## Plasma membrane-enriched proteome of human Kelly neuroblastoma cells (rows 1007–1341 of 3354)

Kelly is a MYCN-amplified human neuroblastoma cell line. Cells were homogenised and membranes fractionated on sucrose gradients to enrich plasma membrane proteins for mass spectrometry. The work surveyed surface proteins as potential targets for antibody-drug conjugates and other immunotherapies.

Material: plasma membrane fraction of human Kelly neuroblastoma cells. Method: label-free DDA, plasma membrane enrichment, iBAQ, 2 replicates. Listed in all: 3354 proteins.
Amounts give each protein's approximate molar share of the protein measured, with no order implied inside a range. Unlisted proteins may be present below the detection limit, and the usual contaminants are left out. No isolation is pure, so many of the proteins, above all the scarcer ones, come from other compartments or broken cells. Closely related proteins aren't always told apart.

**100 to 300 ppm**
gene	accession	protein name
ABCC4	O15439	ATP-binding cassette sub-family C member 4
ACE	P12821	Angiotensin-converting enzyme
ALG1	Q9BT22	Chitobiosyldiphosphodolichol beta-mannosyltransferase
ALG5	Q9Y673	Dolichyl-phosphate beta-glucosyltransferase
AP2M1	Q96CW1	AP-2 complex subunit mu
APOOL	Q6UXV4	MICOS complex subunit MIC27
ARFRP1	Q13795	ADP-ribosylation factor-related protein 1
ARPC4	P59998	Actin-related protein 2/3 complex subunit 4
ATIC	P31939	Bifunctional purine biosynthesis protein ATIC
ATP5MJ	P56378	ATP synthase F(0) complex subunit j, mitochondrial
BLOC1S1	P78537	Biogenesis of lysosome-related organelles complex 1 subunit 1
BNIP1	Q12981	Vesicle transport protein SEC20
BTF3	P20290	Transcription factor BTF3
CARTPT	Q16568	Cocaine- and amphetamine-regulated transcript protein
CBX1	P83916	Chromobox protein homolog 1
CCDC51	Q96ER9	Mitochondrial potassium channel
CD302	Q8IX05	CD302 antigen
CD320	Q9NPF0	CD320 antigen
CD58	P19256	Lymphocyte function-associated antigen 3
CHCHD6	Q9BRQ6	MICOS complex subunit MIC25
CHMP2A	O43633	Charged multivesicular body protein 2a
CLCC1	Q96S66	Chloride channel CLIC-like protein 1
CLPB	Q9H078	Mitochondrial disaggregase
CMTM3	Q96MX0	CKLF-like MARVEL transmembrane domain-containing protein 3
CNPY3	Q9BT09	Protein canopy homolog 3
CPT1A	P50416	Carnitine O-palmitoyltransferase 1, liver isoform
CSNK2B	P67870	Casein kinase II subunit beta
DDX3X	O00571	ATP-dependent RNA helicase DDX3X
DMAC1	Q96GE9	Distal membrane-arm assembly complex protein 1
DNAJC3	Q13217	DnaJ homolog subfamily C member 3
DNM1L	O00429	Dynamin-1-like protein
EIF2S1	P05198	Eukaryotic translation initiation factor 2 subunit 1
EIF6	P56537	Eukaryotic translation initiation factor 6
ERG28	Q9UKR5	Ergosterol biosynthetic protein 28 homolog
ESYT2	A0FGR8	Extended synaptotagmin-2
FAIM2	Q9BWQ8	Protein lifeguard 2
FBL	P22087	rRNA 2'-O-methyltransferase fibrillarin
GCDH	Q92947	Glutaryl-CoA dehydrogenase, mitochondrial
GDAP1L1	Q96MZ0	Ganglioside-induced differentiation-associated protein 1-like 1
GDPD1	Q8N9F7	Lysophospholipase D GDPD1
GFRA1	P56159	GDNF family receptor alpha-1
GLB1	P16278	Beta-galactosidase
GNS	P15586	N-acetylglucosamine-6-sulfatase
GOLM2	Q6P4E1	Protein GOLM2
GOSR1	O95249	Golgi SNAP receptor complex member 1
GPAT4	Q86UL3	Glycerol-3-phosphate acyltransferase 4
GPR89B/GPR89A	P0CG08	Golgi pH regulator B
HK1	P19367	Hexokinase-1
IFT25	Q9Y547	Intraflagellar transport protein 25 homolog
IGFBP2	P18065	Insulin-like growth factor-binding protein 2
IST1	P53990	IST1 homolog
KDM1A	O60341	Lysine-specific histone demethylase 1A
LMAN2L	Q9H0V9	VIP36-like protein
LRRC57	Q8N9N7	Leucine-rich repeat-containing protein 57
LSS	P48449	Lanosterol synthase
MDH1	P40925	Malate dehydrogenase, cytoplasmic
MFSD1	Q9H3U5	Lysosomal dipeptide transporter MFSD1
MRPL52	Q86TS9	Large ribosomal subunit protein mL52
MTX1	Q13505	Metaxin-1
NDRG3	Q9UGV2	Protein NDRG3
NDUFA6	P56556	NADH dehydrogenase [ubiquinone] 1 alpha subcomplex subunit 6
NOP58	Q9Y2X3	Nucleolar protein 58
NUP155	O75694	Nuclear pore complex protein Nup155
NUP62	P37198	Nuclear pore glycoprotein p62
ORMDL1	Q9P0S3	ORM1-like protein 1
OSBPL8	Q9BZF1	Oxysterol-binding protein-related protein 8
P4HA1	P13674	Prolyl 4-hydroxylase subunit alpha-1
PABPC1	P11940	Polyadenylate-binding protein 1
PACC1	Q9H813	Proton-activated chloride channel
PEX14	O75381	Peroxisomal membrane protein PEX14
PFN2	P35080	Profilin-2
PGD	P52209	6-phosphogluconate dehydrogenase, decarboxylating
PLCXD1	Q9NUJ7	PI-PLC X domain-containing protein 1
PPA1	Q15181	Inorganic pyrophosphatase
PPM1L	Q5SGD2	Protein phosphatase 1L
PRKACA	P17612	cAMP-dependent protein kinase catalytic subunit alpha
PRPF19	Q9UMS4	Pre-mRNA-processing factor 19
PSENEN	Q9NZ42	Gamma-secretase subunit PEN-2
PSMA2	P25787	Proteasome subunit alpha type-2
PSMA4	P25789	Proteasome subunit alpha type-4
PSMA7	O14818	Proteasome subunit alpha type-7
PSMB6	P28072	Proteasome subunit beta type-6
PSMD7	P51665	26S proteasome non-ATPase regulatory subunit 7
PTDSS1	P48651	Phosphatidylserine synthase 1
PYCR1	P32322	Pyrroline-5-carboxylate reductase 1, mitochondrial
RAB12	Q6IQ22	Ras-related protein Rab-12
RAB33A	Q14088	Ras-related protein Rab-33A
RAB4A	P20338	Ras-related protein Rab-4A
RAB5A	P20339	Ras-related protein Rab-5A
RAB8B	Q92930	Ras-related protein Rab-8B
RABAC1	Q9UI14	Prenylated Rab acceptor protein 1
RAE1	P78406	mRNA export factor RAE1
RDH14	Q9HBH5	Retinol dehydrogenase 14
RNF5	Q99942	E3 ubiquitin-protein ligase RNF5
RRAS2	P62070	Ras-related protein R-Ras2
RUVBL2	Q9Y230	RuvB-like 2
SAR1A	Q9NR31	Small COPII coat GTPase SAR1A
SARS1	P49591	Serine--tRNA ligase, cytoplasmic
SCO2	O43819	Protein SCO2 homolog, mitochondrial
SCPEP1	Q9HB40	Retinoid-inducible serine carboxypeptidase
SEC11C	Q9BY50	Signal peptidase complex catalytic subunit SEC11C
SELENOI	Q9C0D9	Ethanolaminephosphotransferase 1
SLC16A7	O60669	Monocarboxylate transporter 2
SLC18B1	Q6NT16	MFS-type transporter SLC18B1
SLC4A7	Q9Y6M7	Sodium bicarbonate cotransporter 3
SMIM12	Q96EX1	Small integral membrane protein 12
SRC	P12931	Proto-oncogene tyrosine-protein kinase Src
SRSF3	P84103	Serine/arginine-rich splicing factor 3
STUB1	Q9UNE7	E3 ubiquitin-protein ligase CHIP
SUMF1	Q8NBK3	Formylglycine-generating enzyme
SYNCRIP	O60506	Heterogeneous nuclear ribonucleoprotein Q
SYNJ2BP	P57105	Synaptojanin-2-binding protein
SYT11	Q9BT88	Synaptotagmin-11
TFAP2A/TFAP2E/TFAP2B/…	P05549	Transcription factor AP-2-alpha
TM9SF1	O15321	Transmembrane 9 superfamily member 1
TMED3	Q9Y3Q3	Transmembrane emp24 domain-containing protein 3
TMEM106B	Q9NUM4	Transmembrane protein 106B
TMEM126A	Q9H061	Transmembrane protein 126A
TMEM178B	H3BS89	Transmembrane protein 178B
TMEM184C	Q9NVA4	Transmembrane protein 184C
TMEM41B	Q5BJD5	Transmembrane protein 41B
TMEM59	Q9BXS4	Transmembrane protein 59
TMEM9	Q9P0T7	Proton-transporting V-type ATPase complex assembly regulator TMEM9
TNFRSF10B	O14763	Tumor necrosis factor receptor superfamily member 10B
TPD52	P55327	Tumor protein D52
TPT1	P13693	Translationally-controlled tumor protein
TRABD	Q9H4I3	TraB domain-containing protein
TWF2	Q6IBS0	Twinfilin-2
U2AF1	Q01081	Splicing factor U2AF 35 kDa subunit
UBA5	Q9GZZ9	Ubiquitin-like modifier-activating enzyme 5
UFL1	O94874	E3 UFM1-protein ligase 1
VPS26B	Q4G0F5	Vacuolar protein sorting-associated protein 26B
VPS29	Q9UBQ0	Vacuolar protein sorting-associated protein 29
WASL	O00401	Actin nucleation-promoting factor WASL
YIPF6	Q96EC8	Protein YIPF6
YKT6	O15498	Synaptobrevin homolog YKT6

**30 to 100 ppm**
gene	accession	protein
AARS1	P49588	Alanine--tRNA ligase, cytoplasmic
ABCC5	O15440	ATP-binding cassette sub-family C member 5
ACADVL	P49748	Very long-chain specific acyl-CoA dehydrogenase, mitochondrial
ADORA2A	P29274	Adenosine receptor A2a
AGTRAP	Q6RW13	Type-1 angiotensin II receptor-associated protein
AHCYL1	O43865	S-adenosylhomocysteine hydrolase-like protein 1
ALDOC	P09972	Fructose-bisphosphate aldolase C
ALG12	Q9BV10	Dol-P-Man:Man(7)GlcNAc(2)-PP-Dol alpha-1,6-mannosyltransferase
ALG9	Q9H6U8	Alpha-1,2-mannosyltransferase ALG9
AP2A2	O94973	AP-2 complex subunit alpha-2
APEX1	P27695	DNA repair nuclease/redox regulator APEX1
ATAD3B	Q5T9A4	ATPase family AAA domain-containing protein 3B
ATP2B3	Q16720	Plasma membrane calcium-transporting ATPase 3
ATP5IF1	Q9UII2	ATPase inhibitor, mitochondrial
ATP6AP1	Q15904	V-type proton ATPase subunit S1
BCL2L12	Q9HB09	Bcl-2-like protein 12
BDH1	Q02338	D-beta-hydroxybutyrate dehydrogenase, mitochondrial
BID	P55957	BH3-interacting domain death agonist
C2CD5	Q86YS7	C2 domain-containing protein 5
CACNA2D2	Q9NY47	Voltage-dependent calcium channel subunit alpha-2/delta-2
CAND1	Q86VP6	Cullin-associated NEDD8-dissociated protein 1
CAPN5	O15484	Calpain-5
CDK5RAP3	Q96JB5	CDK5 regulatory subunit-associated protein 3
CHLSN	Q9BRJ6	Protein cholesin
CHORDC1	Q9UHD1	Cysteine and histidine-rich domain-containing protein 1
CLDND1	Q9NY35	Claudin domain-containing protein 1
CLINT1	Q14677	Clathrin interactor 1
CNBP	P62633	CCHC-type zinc finger nucleic acid binding protein
COA1	Q9GZY4	Cytochrome c oxidase assembly factor 1 homolog
COA7	Q96BR5	Cytochrome c oxidase assembly factor 7
COLGALT1	Q8NBJ5	Procollagen galactosyltransferase 1
CS	O75390	Citrate synthase, mitochondrial
CTPS1	P17812	CTP synthase 1
CUTA	O60888	Protein CutA
DARS1	P14868	Aspartate--tRNA ligase, cytoplasmic
DDX17	Q92841	Probable ATP-dependent RNA helicase DDX17
DDX21	Q9NR30	Nucleolar RNA helicase 2
DEGS1	O15121	Sphingolipid delta(4)-desaturase DES1
DNAJA2	O60884	DnaJ homolog subfamily A member 2
DPP7	Q9UHL4	Dipeptidyl peptidase 2
DPYSL5	Q9BPU6	Dihydropyrimidinase-related protein 5
EEPD1	Q7L9B9	Endonuclease/exonuclease/phosphatase family domain-containing protein 1
EFNB1	P98172	Ephrin-B1
EIF2S3/EIF2S3B	P41091	Eukaryotic translation initiation factor 2 subunit 3
EIF3I	Q13347	Eukaryotic translation initiation factor 3 subunit I
ELOC	Q15369	Elongin-C
ELOVL1	Q9BW60	Very long chain fatty acid elongase 1
EMC10	Q5UCC4	ER membrane protein complex subunit 10
FAM219A	Q8IW50	Protein FAM219A
FAM234A	Q9H0X4	Protein FAM234A
FBLL1	A6NHQ2	RNA 2'-O-methyltransferase FBLL1
FLYWCH2	Q96CP2	FLYWCH family member 2
FNDC3A	Q9Y2H6	Fibronectin type-III domain-containing protein 3A
FYN	P06241	Tyrosine-protein kinase Fyn
G3BP1	Q13283	Ras GTPase-activating protein-binding protein 1
GAR1	Q9NY12	H/ACA ribonucleoprotein complex subunit 1
GCSH	P23434	Glycine cleavage system H protein, mitochondrial
GDI1	P31150	Rab GDP dissociation inhibitor alpha
GET1	O00258	Guided entry of tail-anchored proteins factor 1
GGT7	Q9UJ14	Glutathione hydrolase 7
GIPC1	O14908	PDZ domain-containing protein GIPC1
GLO1	Q04760	Lactoylglutathione lyase
GOLGB1	Q14789	Golgin subfamily B member 1
GOLT1B	Q9Y3E0	Vesicle transport protein GOT1B
GPC1	P35052	Glypican-1
GPC2	Q8N158	Glypican-2
GPR107	Q5VW38	Protein GPR107
GRB2	P62993	Growth factor receptor-bound protein 2
HMGA1	P17096	High mobility group protein HMG-I/HMG-Y
HNRNPF	P52597	Heterogeneous nuclear ribonucleoprotein F
HSDL1	Q3SXM5	Inactive hydroxysteroid dehydrogenase-like protein 1
HSPA4	P34932	Heat shock 70 kDa protein 4
IPO9	Q96P70	Importin-9
ITGA6	P23229	Integrin alpha-6
KARS1	Q15046	Lysine--tRNA ligase
LAMP2	P13473	Lysosome-associated membrane glycoprotein 2
LANCL1	O43813	Glutathione S-transferase LANCL1
LDAH	Q9H6V9	Lipid droplet-associated hydrolase
LGMN	Q99538	Legumain
LRRC8A	Q8IWT6	Volume-regulated anion channel subunit LRRC8A
MAN1B1	Q9UKM7	Endoplasmic reticulum mannosyl-oligosaccharide 1,2-alpha-mannosidase
MARS1	P56192	Methionine--tRNA ligase, cytoplasmic
MAVS	Q7Z434	Mitochondrial antiviral-signaling protein
MBLAC2	Q68D91	Acyl-coenzyme A thioesterase MBLAC2
MFSD5	Q6N075	Molybdate-anion transporter
MGAT2	Q10469	Alpha-1,6-mannosyl-glycoprotein 2-beta-N-acetylglucosaminyltransferase
MICOS13	Q5XKP0	MICOS complex subunit MIC13
MICU2	Q8IYU8	Calcium uptake protein 2, mitochondrial
MOB1A/MOB1B	Q9H8S9	MOB kinase activator 1A
MOB4	Q9Y3A3	MOB-like protein phocein
MPDZ	O75970	Multiple PDZ domain protein
MRPL21	Q7Z2W9	Large ribosomal subunit protein bL21m
MRPL4	Q9BYD3	Large ribosomal subunit protein uL4m
MRPL49	Q13405	Large ribosomal subunit protein mL49
MT-ND1	P03886	NADH-ubiquinone oxidoreductase chain 1
MT-ND5	P03915	NADH-ubiquinone oxidoreductase chain 5
MTARC1	Q5VT66	Mitochondrial amidoxime-reducing component 1
MYDGF	Q969H8	Myeloid-derived growth factor
NAPG	Q99747	Gamma-soluble NSF attachment protein
NAT14	Q8WUY8	Probable N-acetyltransferase 14
NCKAP1	Q9Y2A7	Nck-associated protein 1
NCSTN	Q92542	Nicastrin
NDUFB5	O43674	NADH dehydrogenase [ubiquinone] 1 beta subcomplex subunit 5, mitochondrial
NECTIN1	Q15223	Nectin-1
NLGN4X	Q8N0W4	Neuroligin-4, X-linked
NOP56	O00567	Nucleolar protein 56
NUP205	Q92621	Nuclear pore complex protein Nup205
NUP35	Q8NFH5	Nucleoporin NUP35
ORAI1	Q96D31	Calcium release-activated calcium channel protein 1
PAFAH1B2	P68402	Platelet-activating factor acetylhydrolase IB subunit alpha2
PCDH1	Q08174	Protocadherin-1
PDCD5	O14737	Programmed cell death protein 5
PDIA5	Q14554	Protein disulfide-isomerase A5
PEX26	Q7Z412	Peroxisome assembly protein 26
PFDN5	Q99471	Prefoldin subunit 5
PFKM	P08237	ATP-dependent 6-phosphofructokinase, muscle type
PIGK	Q92643	GPI-anchor transamidase
PIGT	Q969N2	GPI-anchor transamidase component PIGT
PLXNA2	O75051	Plexin-A2
POFUT1	Q9H488	GDP-fucose protein O-fucosyltransferase 1
POLR2E	P19388	DNA-directed RNA polymerases I, II, and III subunit RPABC1
PPP1CC	P36873	Serine/threonine-protein phosphatase PP1-gamma catalytic subunit
PRDX5	P30044	Peroxiredoxin-5, mitochondrial
PRKAR1A	P10644	cAMP-dependent protein kinase type I-alpha regulatory subunit
PRKDC	P78527	DNA-dependent protein kinase catalytic subunit
PRMT1	Q99873	Protein arginine N-methyltransferase 1
PRPF31	Q8WWY3	U4/U6 small nuclear ribonucleoprotein Prp31
PRPH	P41219	Peripherin
PSMA6	P60900	Proteasome subunit alpha type-6
PSMB1	P20618	Proteasome subunit beta type-1
PSMB4	P28070	Proteasome subunit beta type-4
PSMC5	P62195	26S proteasome regulatory subunit 8
PSMC6	P62333	26S proteasome regulatory subunit 10B
PSMD2	Q13200	26S proteasome non-ATPase regulatory subunit 2
RAB23	Q9ULC3	Ras-related protein Rab-23
RAB29	O14966	Ras-related protein Rab-7L1
RAB3A	P20336	Ras-related protein Rab-3A
RAB9A	P51151	Ras-related protein Rab-9A
RABL3	Q5HYI8	Rab-like protein 3
RAC3	P60763	Ras-related C3 botulinum toxin substrate 3
RARS1	P54136	Arginine--tRNA ligase, cytoplasmic
RNF167	Q9H6Y7	E3 ubiquitin-protein ligase RNF167
RNPS1	Q15287	RNA-binding protein with serine-rich domain 1
RPA3	P35244	Replication protein A 14 kDa subunit
RPS21	P63220	Small ribosomal subunit protein eS21
RSPRY1	Q96DX4	RING finger and SPRY domain-containing protein 1
RTCB	Q9Y3I0	RNA-splicing ligase RtcB homolog
RTN4R	Q9BZR6	Reticulon-4 receptor
SCCPDH	Q8NBX0	Saccharopine dehydrogenase-like oxidoreductase
SCFD1	Q8WVM8	Sec1 family domain-containing protein 1
SCP2	P22307	Sterol carrier protein 2
SEC22A	Q96IW7	Vesicle-trafficking protein SEC22a
SEC61A2	Q9H9S3	Protein transport protein Sec61 subunit alpha isoform 2
SHMT2	P34897	Serine hydroxymethyltransferase, mitochondrial
SLC12A7	Q9Y666	Solute carrier family 12 member 7
SLC25A12	O75746	Electrogenic aspartate/glutamate antiporter SLC25A12, mitochondrial
SLC25A24	Q6NUK1	Mitochondrial adenyl nucleotide antiporter SLC25A24
SLC25A32	Q9H2D1	Solute carrier family 25 member 32
SLC35F2	Q8IXU6	Solute carrier family 35 member F2
SLC39A3	Q9BRY0	Zinc transporter ZIP3
SLC49A4	Q96SL1	Solute carrier family 49 member 4
SNAP29	O95721	Synaptosomal-associated protein 29
SNRPD3	P62318	Small nuclear ribonucleoprotein Sm D3
SNRPE	P62304	Small nuclear ribonucleoprotein E
SOAT1	P35610	Sterol O-acyltransferase 1
SQLE	Q14534	Squalene monooxygenase
SRP19	P09132	Signal recognition particle 19 kDa protein
STAU1	O95793	Double-stranded RNA-binding protein Staufen homolog 1
STK11IP	Q8N1F8	Serine/threonine-protein kinase 11-interacting protein
STX17	P56962	Syntaxin-17
STX5	Q13190	Syntaxin-5
SYT2	Q8N9I0	Synaptotagmin-2
TDRKH	Q9Y2W6	Tudor and KH domain-containing protein
TESC	Q96BS2	Calcineurin B homologous protein 3
TEX264	Q9Y6I9	Testis-expressed protein 264
TFG	Q92734	Protein TFG
TIMM10	P62072	Mitochondrial import inner membrane translocase subunit Tim10
TIMM22	Q9Y584	Mitochondrial import inner membrane translocase subunit Tim22
TIMM29	Q9BSF4	Mitochondrial import inner membrane translocase subunit Tim29
TIMM44	O43615	Mitochondrial import inner membrane translocase subunit TIM44
TIMMDC1	Q9NPL8	Complex I assembly factor TIMMDC1, mitochondrial
TMEM50B	P56557	Transmembrane protein 50B
TMPPE	Q6ZT21	Transmembrane protein with metallophosphoesterase domain
TMX4	Q9H1E5	Thioredoxin-related transmembrane protein 4
TNPO1	Q92973	Transportin-1
TPST1	O60507	Protein-tyrosine sulfotransferase 1
UBA1	P22314	Ubiquitin-like modifier-activating enzyme 1
UBE2C	O00762	Ubiquitin-conjugating enzyme E2 C
UBE2M	P61081	NEDD8-conjugating enzyme Ubc12
UBE2V2	Q15819	Ubiquitin-conjugating enzyme E2 variant 2
UBQLN1	Q9UMX0	Ubiquilin-1
VBP1	P61758	Prefoldin subunit 3
VPS26A	O75436	Vacuolar protein sorting-associated protein 26A
WDR41	Q9HAD4	WD repeat-containing protein 41
YIF1A	O95070	Protein YIF1A
YME1L1	Q96TA2	ATP-dependent zinc metalloprotease YME1L1
ZDHHC5	Q9C0B5	Palmitoyltransferase ZDHHC5
ZDHHC7	Q9NXF8	Palmitoyltransferase ZDHHC7
ZW10	O43264	Centromere/kinetochore protein zw10 homolog